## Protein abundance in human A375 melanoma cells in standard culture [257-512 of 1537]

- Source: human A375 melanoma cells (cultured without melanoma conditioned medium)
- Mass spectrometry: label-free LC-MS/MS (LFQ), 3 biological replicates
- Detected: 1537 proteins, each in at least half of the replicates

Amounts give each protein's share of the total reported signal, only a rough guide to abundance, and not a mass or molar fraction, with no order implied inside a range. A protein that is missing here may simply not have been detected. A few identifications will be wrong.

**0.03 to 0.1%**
ATP-binding cassette sub-family E member 1 (ABCE1) [P61221]; Cytosolic acyl coenzyme A thioester hydrolase (ACOT7) [O00154]; Actin-related protein 2 (ACTR2) [P61160]; Actin-related protein 3 (ACTR3) [P61158]; Alcohol dehydrogenase class-3 (ADH5) [P11766]; Activator of 90 kDa heat shock protein ATPase homolog 1 (AHSA1) [O95433]; Aminoacyl tRNA synthase complex-interacting multifunctional protein 1 (AIMP1) [Q12904]; Adenylate kinase isoenzyme 1 (AK1) [P00568]; Adenylate kinase 2, mitochondrial (AK2) [P54819]; Aldo-keto reductase family 1 member B1 (AKR1B1) [P15121]; 4-trimethylaminobutyraldehyde dehydrogenase (ALDH9A1) [P49189]; Acidic leucine-rich nuclear phosphoprotein 32 family member A (ANP32A) [P39687]; Annexin A11 (ANXA11) [P50995]; Annexin A6 (ANXA6) [P08133]; Coatomer subunit delta (ARCN1) [P48444]; Actin-related protein 2/3 complex subunit 1B (ARPC1B) [O15143]; Actin-related protein 2/3 complex subunit 2 (ARPC2) [O15144]; Copper transport protein ATOX1 (ATOX1) [O00244]; V-type proton ATPase catalytic subunit A (ATP6V1A) [P38606]; BolA-like protein 2 (BOLA2) [Q9H3K6]; Transcription factor BTF3 (BTF3) [P20290]; Mitotic checkpoint protein BUB3 (BUB3) [O43684]; Multifunctional protein CAD (CAD) [P27708]; Caldesmon (CALD1) [Q05682]; Calnexin (CANX) [P27824]; Macrophage-capping protein (CAPG) [P40121]; Calpain-2 catalytic subunit (CAPN2) [P17655]; Calcyphosin (CAPS) [Q13938]; F-actin-capping protein subunit alpha-1 (CAPZA1) [P52907].
Carbonyl reductase [NADPH] 1 (CBR1) [P16152]; Protein CDV3 homolog (CDV3) [Q9UKY7]; Cysteine and histidine-rich domain-containing protein 1 (CHORDC1) [Q9UHD1]; Clathrin light chain A (CLTA) [P09496]; UMP-CMP kinase (CMPK1) [P30085]; Protein canopy homolog 2 (CNPY2) [Q9Y2B0]; Coatomer subunit alpha (COPA) [P53621]; Coatomer subunit beta (COPB1) [P53618]; Coatomer subunit beta' (COPB2) [P35606]; Coatomer subunit gamma-1 (COPG1) [Q9Y678]; Coronin-1B (CORO1B) [Q9BR76]; Coronin-1C (CORO1C) [Q9ULV4]; Cold shock domain-containing protein E1 (CSDE1) [O75534]; Cysteine and glycine-rich protein 1 (CSRP1) [P21291]; CTP synthase 1 (CTPS1) [P17812]; Src substrate cortactin (CTTN) [Q14247]; Aspartate--tRNA ligase, cytoplasmic (DARS1) [P14868]; Acyl-CoA-binding protein (DBI) [P07108]; m7GpppX diphosphatase (DCPS) [Q96C86]; D-dopachrome decarboxylase (DDT/DDTL) [P30046]; ATP-dependent RNA helicase DDX1 (DDX1) [Q92499]; Probable ATP-dependent RNA helicase DDX17 (DDX17) [Q92841]; ATP-dependent RNA helicase DDX3X (DDX3X/DDX3Y) [O00571]; Probable ATP-dependent RNA helicase DDX5 (DDX5) [P17844]; ATP-dependent RNA helicase DHX15 (DHX15) [O43143]; Dynamin-1-like protein (DNM1L) [O00429]; Dynamin-2 (DNM2) [P50570]; Deoxyuridine 5'-triphosphate nucleotidohydrolase, mitochondrial (DUT) [P33316]; Eukaryotic translation initiation factor 2 subunit 1 (EIF2S1) [P05198].
Eukaryotic translation initiation factor 2 subunit 2 (EIF2S2) [P20042]; Eukaryotic translation initiation factor 2 subunit 3 (EIF2S3/EIF2S3B) [P41091]; Eukaryotic translation initiation factor 3 subunit A (EIF3A) [Q14152]; Eukaryotic translation initiation factor 3 subunit B (EIF3B) [P55884]; Eukaryotic translation initiation factor 3 subunit C (EIF3C/EIF3CL) [Q99613]; Eukaryotic translation initiation factor 3 subunit D (EIF3D) [O15371]; Eukaryotic translation initiation factor 3 subunit E (EIF3E) [P60228]; Eukaryotic translation initiation factor 3 subunit I (EIF3I) [Q13347]; Eukaryotic translation initiation factor 4B (EIF4B) [P23588]; Eukaryotic translation initiation factor 4 gamma 1 (EIF4G1) [Q04637]; Eukaryotic translation initiation factor 4H (EIF4H) [Q15056]; Eukaryotic translation initiation factor 6 (EIF6) [P56537]; Endoplasmic reticulum resident protein 44 (ERP44) [Q9BS26]; S-formylglutathione hydrolase (ESD) [P10768]; Eukaryotic peptide chain release factor subunit 1 (ETF1) [P62495]; Ezrin (EZR) [P15311]; Fatty acid-binding protein 5 (FABP5) [Q01469]; Ubiquitin-like FUBI-ribosomal protein eS30 fusion protein (FAU) [P62861]; Peptidyl-prolyl cis-trans isomerase FKBP3 (FKBP3) [Q00688]; Filamin-B (FLNB) [O75369]; Ras GTPase-activating protein-binding protein 1 (G3BP1) [Q13283]; UDP-glucose 4-epimerase (GALE) [Q14376]; Glycine--tRNA ligase (GARS1) [P41250]; Stalled ribosome sensor GCN1 (GCN1) [Q92616]; Rab GDP dissociation inhibitor alpha (GDI1) [P31150]; Lactoylglutathione lyase (GLO1) [Q04760]; Glutaredoxin-3 (GLRX3) [O76003]; GMP synthase [glutamine-hydrolyzing] (GMPS) [P49915]; Aspartate aminotransferase, cytoplasmic (GOT1) [P17174].
Eukaryotic peptide chain release factor GTP-binding subunit ERF3A (GSPT1/GSPT2) [P15170]; Glutathione synthetase (GSS) [P48637]; Histone H2A type 1-J (H2AC14/H2AC12/H2AJ/…) [Q99878]; Vigilin (HDLBP) [Q00341]; High mobility group protein B2 (HMGB2) [P26583]; Heterogeneous nuclear ribonucleoprotein F (HNRNPF) [P52597]; Heterogeneous nuclear ribonucleoprotein M (HNRNPM) [P52272]; Hippocalcin-like protein 1 (HPCAL1) [P37235]; Hypoxanthine-guanine phosphoribosyltransferase (HPRT1) [P00492]; Peroxisomal multifunctional enzyme type 2 (HSD17B4) [P51659]; E3 ubiquitin-protein ligase HUWE1 (HUWE1) [Q7Z6Z7]; Isoleucine--tRNA ligase, cytoplasmic (IARS1) [P41252]; Isocitrate dehydrogenase [NADP] cytoplasmic (IDH1) [O75874]; Insulin-like growth factor 2 mRNA-binding protein 3 (IGF2BP3) [O00425]; Interleukin enhancer-binding factor 2 (ILF2) [Q12905]; Interleukin enhancer-binding factor 3 (ILF3) [Q12906]; Importin-5 (IPO5) [O00410]; Lysine--tRNA ligase (KARS1) [Q15046]; KH domain-containing, RNA-binding, signal transduction-associated protein 1 (KHDRBS1) [Q07666]; Kinesin-1 heavy chain (KIF5B) [P33176]; Laminin subunit gamma-1 (LAMC1) [P11047]; Cytosol aminopeptidase (LAP3) [P28838]; Leucine--tRNA ligase, cytoplasmic (LARS1) [Q9P2J5]; LIM and SH3 domain protein 1 (LASP1) [Q14847]; Galectin-3 (LGALS3) [P17931]; Leucine-rich repeat-containing protein 47 (LRRC47) [Q8N1G4]; Leukotriene A-4 hydrolase (LTA4H) [P09960]; Putative RNA-binding protein Luc7-like 2 (LUC7L2/FMC1) [Q9Y383]; Acyl-protein thioesterase 2 (LYPLA2) [O95372].
Mesencephalic astrocyte-derived neurotrophic factor (MANF) [P55145]; Microtubule-associated protein 4 (MAP4) [P27816]; Microtubule-associated protein RP/EB family member 1 (MAPRE1) [Q15691]; S-adenosylmethionine synthase isoform type-2 (MAT2A) [P31153]; DNA replication licensing factor MCM3 (MCM3) [P25205]; Myotrophin (MTPN) [P58546]; Major vault protein (MVP) [Q14764]; Myosin regulatory light chain 12A (MYL12A/MYL12B) [P19105]; N-acetylneuraminate-9-phosphate synthase (NANS) [Q9NR45]; Nucleosome assembly protein 1-like 1 (NAP1L1) [P55209]; Asparagine--tRNA ligase, cytoplasmic (NARS1) [O43776]; NSFL1 cofactor p47 (NSFL1C) [Q9UNZ2]; Obg-like ATPase 1 (OLA1) [Q9NTK5]; Ubiquitin thioesterase OTUB1 (OTUB1) [Q96FW1]; Prolyl 4-hydroxylase subunit alpha-1 (P4HA1) [P13674]; Platelet-activating factor acetylhydrolase IB subunit beta (PAFAH1B1) [P43034]; Platelet-activating factor acetylhydrolase IB subunit alpha2 (PAFAH1B2) [P68402]; Bifunctional 3'-phosphoadenosine 5'-phosphosulfate synthase 2 (PAPSS2) [O95340]; Protein-L-isoaspartate(D-aspartate) O-methyltransferase (PCMT1) [P22061]; PEST proteolytic signal-containing nuclear protein (PCNP) [Q8WW12]; 28 kDa heat- and acid-stable phosphoprotein (PDAP1) [Q13442]; Phosphoribosylformylglycinamidine synthase (PFAS) [O15067]; Prefoldin subunit 2 (PFDN2) [Q9UHV9]; ATP-dependent 6-phosphofructokinase, platelet type (PFKP) [Q01813]; 6-phosphogluconate dehydrogenase, decarboxylating (PGD) [P52209]; Phosphoglucomutase-1 (PGM1) [P36871]; Phospholipase A-2-activating protein (PLAA) [Q9Y263]; Perilipin-3 (PLIN3) [O60664]; Multifunctional procollagen lysine hydroxylase and glycosyltransferase LH3 (PLOD3) [O60568].
Plastin-3 (PLS3) [P13797]; Purine nucleoside phosphorylase (PNP) [P00491]; Inorganic pyrophosphatase (PPA1) [Q15181]; Serine/threonine-protein phosphatase PP1-beta catalytic subunit (PPP1CB) [P62140]; Peroxiredoxin-4 (PRDX4) [Q13162]; Peroxiredoxin-5, mitochondrial (PRDX5) [P30044]; Protein arginine N-methyltransferase 1 (PRMT1) [Q99873]; Pre-mRNA-processing factor 19 (PRPF19) [Q9UMS4]; Prosaposin (PSAP) [P07602]; Phosphoserine aminotransferase (PSAT1) [Q9Y617]; Proteasome subunit alpha type-3 (PSMA3) [P25788]; Proteasome subunit alpha type-4 (PSMA4) [P25789]; Proteasome subunit alpha type-5 (PSMA5) [P28066]; Proteasome subunit alpha type-6 (PSMA6) [P60900]; Proteasome subunit beta type-1 (PSMB1) [P20618]; Proteasome subunit beta type-2 (PSMB2) [P49721]; Proteasome subunit beta type-5 (PSMB5) [P28074]; Proteasome subunit beta type-6 (PSMB6) [P28072]; Proteasome subunit beta type-7 (PSMB7) [Q99436]; 26S proteasome regulatory subunit 4 (PSMC1) [P62191]; 26S proteasome regulatory subunit 7 (PSMC2) [P35998]; 26S proteasome regulatory subunit 8 (PSMC5) [P62195]; 26S proteasome regulatory subunit 10B (PSMC6) [P62333]; 26S proteasome non-ATPase regulatory subunit 11 (PSMD11) [O00231]; 26S proteasome non-ATPase regulatory subunit 13 (PSMD13) [Q9UNM6]; 26S proteasome non-ATPase regulatory subunit 6 (PSMD6) [Q15008]; Proteasome activator complex subunit 1 (PSME1) [Q06323]; Proteasome activator complex subunit 2 (PSME2) [Q9UL46]; Polypyrimidine tract-binding protein 1 (PTBP1) [P26599].
Glutamine--tRNA ligase (QARS1) [P47897]; Dihydropteridine reductase (QDPR) [P09417]; Ras-related C3 botulinum toxin substrate 1 (RAC1/RAC3) [P63000]; Ran-specific GTPase-activating protein (RANBP1) [P43487]; Arginine--tRNA ligase, cytoplasmic (RARS1) [P54136]; Histone-binding protein RBBP7 (RBBP7) [Q16576]; RNA-binding protein 8A (RBM8A) [Q9Y5S9]; Reticulocalbin-1 (RCN1) [Q15293]; Radixin (RDX) [P35241]; ATP-dependent DNA helicase Q1 (RECQL) [P46063]; Ribonuclease inhibitor (RNH1) [P13489]; Aminopeptidase B (RNPEP) [Q9H4A4]; Large ribosomal subunit protein eL14 (RPL14) [P50914]; Large ribosomal subunit protein eL22 (RPL22) [P35268]; Large ribosomal subunit protein uL14 (RPL23) [P62829]; Large ribosomal subunit protein eL24 (RPL24) [P83731]; Large ribosomal subunit protein uL15 (RPL27A) [P46776]; Large ribosomal subunit protein eL31 (RPL31) [P62899]; Large ribosomal subunit protein eL32 (RPL32) [P62910]; Large ribosomal subunit protein eL34 (RPL34) [P49207]; Large ribosomal subunit protein uL29 (RPL35) [P42766]; Large ribosomal subunit protein eL36 (RPL36) [Q9Y3U8]; Large ribosomal subunit protein eL42 (RPL36A) [P83881]; Large ribosomal subunit protein eL43 (RPL37A) [P61513]; Small ribosomal subunit protein eS10 (RPS10) [P46783]; Small ribosomal subunit protein eS17 (RPS17) [P08708]; Small ribosomal subunit protein eS21 (RPS21) [P63220]; Small ribosomal subunit protein uS12 (RPS23) [P62266]; Small ribosomal subunit protein eS24 (RPS24) [P62847].
Small ribosomal subunit protein eS28 (RPS28) [P62857]; Small ribosomal subunit protein eS6 (RPS6) [P62753]; RNA-splicing ligase RtcB homolog (RTCB) [Q9Y3I0]; Reticulon-4 (RTN4) [Q9NQC3]; Protein S100-A10 (S100A10) [P60903]; Protein S100-A4 (S100A4) [P26447]; SUMO-activating enzyme subunit 1 (SAE1) [Q9UBE0]; Ribosome maturation protein SBDS (SBDS) [Q9Y3A5]; Secernin-1 (SCRN1) [Q12765]; Protein transport protein Sec31A (SEC31A) [O94979]; Septin-11 (SEPTIN11) [Q9NVA2]; Septin-2 (SEPTIN2) [Q15019]; Septin-7 (SEPTIN7) [Q16181]; Septin-9 (SEPTIN9) [Q9UHD8]; Leukocyte elastase inhibitor (SERPINB1) [P30740]; Glia-derived nexin (SERPINE2) [P07093]; U1 small nuclear ribonucleoprotein 70 kDa (SNRNP70) [P08621]; Small nuclear ribonucleoprotein-associated proteins B and B' (SNRPB/SNRPN) [P14678]; Small nuclear ribonucleoprotein Sm D1 (SNRPD1) [P62314]; Small nuclear ribonucleoprotein Sm D2 (SNRPD2) [P62316]; Small nuclear ribonucleoprotein Sm D3 (SNRPD3) [P62318]; Sorbitol dehydrogenase (SORD) [Q00796]; Spectrin beta chain, non-erythrocytic 1 (SPTBN1) [Q01082]; Sorcin (SRI) [P30626]; Spermidine synthase (SRM) [P19623]; Signal recognition particle 14 kDa protein (SRP14) [P37108]; Signal recognition particle 9 kDa protein (SRP9) [P49458]; Serine/arginine-rich splicing factor 1 (SRSF1) [Q07955]; Serine/arginine-rich splicing factor 3 (SRSF3) [P84103].
Lupus La protein (SSB) [P05455]; Stathmin (STMN1) [P16949]; Small ubiquitin-related modifier 4 (SUMO4) [Q6EEV6]; Tubulin-specific chaperone A (TBCA) [O75347]; Protein-glutamine gamma-glutamyltransferase 2 (TGM2) [P21980]; DNA topoisomerase 1 (TOP1) [P11387]; Tumor protein D54 (TPD52L2) [O43399]; Tropomyosin alpha-4 chain (TPM4) [P67936]; E3 ubiquitin-protein ligase TRIM56 (TRIM56) [Q9BRZ2]; Tubulin beta-3 chain (TUBB3) [Q13509]; Twinfilin-2 (TWF2) [Q6IBS0]; Thioredoxin domain-containing protein 17 (TXNDC17) [Q9BRA2]; Thioredoxin domain-containing protein 5 (TXNDC5) [Q8NBS9]; Thioredoxin reductase 1, cytoplasmic (TXNRD1) [Q16881]; SUMO-activating enzyme subunit 2 (UBA2) [Q9UBT2]; Ubiquitin-conjugating enzyme E2 K (UBE2K) [P61086]; Ubiquitin-conjugating enzyme E2 variant 1 (UBE2V1) [Q13404]; Ubiquilin-1 (UBQLN1) [Q9UMX0]; UDP-glucose 6-dehydrogenase (UGDH) [O60701]; UDP-glucose:glycoprotein glucosyltransferase 1 (UGGT1) [Q9NYU2]; UTP--glucose-1-phosphate uridylyltransferase (UGP2) [Q16851]; Ubiquitin carboxyl-terminal hydrolase 5 (USP5) [P45974]; Valine--tRNA ligase (VARS1) [P26640]; Zyxin (ZYX) [Q15942].